== Protein content of Sertoli cells from 1-week and 8-week-old domestic pig testes ==

Sertoli cells were isolated from the testes of domestic pigs at one week and eight weeks of age, and their proteins were measured by mass spectrometry. Sertoli cells are the somatic support cells of the seminiferous tubule and form the niche for spermatogonial stem cells. Around puberty they mature, polarize and build tight junctions that divide the epithelium into basal and apical compartments. Both ages are combined on this page.

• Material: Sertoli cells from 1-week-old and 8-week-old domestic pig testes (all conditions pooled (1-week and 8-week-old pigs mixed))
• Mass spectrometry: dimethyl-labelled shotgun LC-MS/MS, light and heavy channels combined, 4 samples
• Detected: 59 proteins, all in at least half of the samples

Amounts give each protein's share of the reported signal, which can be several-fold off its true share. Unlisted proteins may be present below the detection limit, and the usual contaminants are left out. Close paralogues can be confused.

• ACTB/ACTA1 – Actin, cytoplasmic 1 [Q6QAQ1] | 23%
• VIM – Vimentin [P02543] | 12%
• P62802 – Histone H4 | 11%
• TUBA1B/TUBA1A – Tubulin alpha-1B chain [Q2XVP4] | 8.3%
• HSP90AA1 – Heat shock protein HSP 90-alpha [O02705] | 7.9%
• TUBB – Tubulin beta chain [Q767L7] | 5.6%
• CALR – Calreticulin [P28491] | 2.3%
• GSTP1 – Glutathione S-transferase P [P80031] | 1.9%
• HSPB1 – Heat shock protein beta-1 [Q5S1U1] | 1.9%
• UBA52/UBC – Ubiquitin-ribosomal protein eL40 fusion protein [P63053] | 1.8%
• PTBP1 – Polypyrimidine tract-binding protein 1 [Q29099] | 1.5%
• HSP90B1 – Endoplasmin [Q29092] | 1.3%
• PGK1 – Phosphoglycerate kinase 1 [Q7SIB7] | 1.3%
• ANXA2 – Annexin A2 [P19620] | 1.2%
• PPIA – Peptidyl-prolyl cis-trans isomerase A [P62936] | 1.1%
• GAPDH – Glyceraldehyde-3-phosphate dehydrogenase [P00355] | 0.97%
• PRDX6 – Peroxiredoxin-6 [Q9TSX9] | 0.94%
• VCL – Vinculin [P26234] | 0.7%
• MDH2 – Malate dehydrogenase, mitochondrial [P00346] | 0.62%
• H3-3A – Histone H3.3 [Q71LE2] | 0.61%
• VCP – Transitional endoplasmic reticulum ATPase [P03974] | 0.6%
• CBR1 – Carbonyl reductase [NADPH] 1 [Q28960] | 0.55%
• HSPA1B/HSPA1A – Heat shock 70 kDa protein 1B [Q6S4N2] | 0.54%
• LDHB – L-lactate dehydrogenase B chain [P00336] | 0.38%
• LMNA – Prelamin-A/C [Q3ZD69] | 0.37%
• FATE1 – Fetal and adult testis-expressed transcript protein homolog [Q95LB4] | 0.36%
• ATP5F1A – ATP synthase F(1) complex subunit alpha, mitochondrial [P80021] | 0.36%
• NME2 – Nucleoside diphosphate kinase B [Q2EN76] | 0.33%
• AHCY – Adenosylhomocysteinase [Q710C4] | 0.31%
• GLUD1 – Glutamate dehydrogenase 1, mitochondrial [P42174] | 0.28%
• GANAB – Neutral alpha-glucosidase AB [P79403] | 0.24%
• PGRMC1 – Membrane-associated progesterone receptor component 1 [Q95250] | 0.22%
• GPI – Glucose-6-phosphate isomerase [P08059] | 0.22%
• PHGDH – D-3-phosphoglycerate dehydrogenase [A5GFY8] | 0.21%
• QDPR – Dihydropteridine reductase [Q8MJ30] | 0.2%
• HADHA – Trifunctional enzyme subunit alpha, mitochondrial [Q29554] | 0.2%
• ACO2 – Aconitate hydratase, mitochondrial [P16276] | 0.2%
• IDH2 – Isocitrate dehydrogenase [NADP], mitochondrial [P33198] | 0.17%
• MYL9 – Myosin regulatory light polypeptide 9 [P29269] | 0.13%
• EPHX1 – Epoxide hydrolase 1 [P79381] | 0.11%
• CS – Citrate synthase, mitochondrial [P00889] | 0.11%
• ALDH2 – Aldehyde dehydrogenase, mitochondrial [Q2XQV4] | 0.1%
• CYB5R3 – NADH-cytochrome b5 reductase 3 [P83686] | 0.095%
• DLST – Dihydrolipoyllysine-residue succinyltransferase component of 2-oxoglutarate dehydrogenase complex, mitochondrial [Q9N0F1] | 0.073%
• PLIN3 – Perilipin-3 [Q5BLZ2] | 0.064%
• ATP1A1/ATP1A2 – Sodium/potassium-transporting ATPase subunit alpha-1 [P05024] | 0.053%
• RAP2A – Ras-related protein Rap-2a [Q06AU2] | 0.048%, seen in 3 of 4
• ANXA4 – Annexin A4 [P08132] | 0.045%, seen in 3 of 4
• SDC4 – Syndecan-4 [Q8HZJ6] | 0.033%, seen in 2 of 4
• DES – Desmin [P02540] | 0.031%, seen in 3 of 4
• GDI2 – Rab GDP dissociation inhibitor beta [Q6Q7J2] | 0.029%, seen in 3 of 4
• RPN2 – Dolichyl-diphosphooligosaccharide--protein glycosyltransferase subunit 2 [Q9GL01] | 0.026%
• MTX1 – Metaxin-1 [Q27HK4] | 0.023%
• PCCB – Propionyl-CoA carboxylase beta chain, mitochondrial [P79384] | 0.02%, seen in 2 of 4
• LIMA1 – LIM domain and actin-binding protein 1 [B0KYV5] | 0.011%, seen in 2 of 4
• SRSF1 – Serine/arginine-rich splicing factor 1 [Q3YLA6] | 0.01%, seen in 2 of 4
• CYP11A1 – Cholesterol side-chain cleavage enzyme, mitochondrial [P10612] | 0.0095%, seen in 2 of 4
• PCCA – Propionyl-CoA carboxylase alpha chain, mitochondrial [P0DTA4] | 0.0072%, seen in 2 of 4
• LRP2 – Low-density lipoprotein receptor-related protein 2 [C0HL13] | 0.0029%, seen in 2 of 4

Vimentin, the intermediate filament typical of Sertoli cells, ranks just below actin, and glycolytic enzymes such as phosphoglycerate kinase, GAPDH and lactate dehydrogenase B are prominent, in line with the Sertoli cell's role in supplying lactate to germ cells. The list is short and covers only the most abundant proteins, and values are shares of the total protein signal rather than absolute amounts. Smooth-muscle proteins such as desmin and myosin light chain 9 are present at low levels and may come from peritubular myoid cells carried into the primary preparation.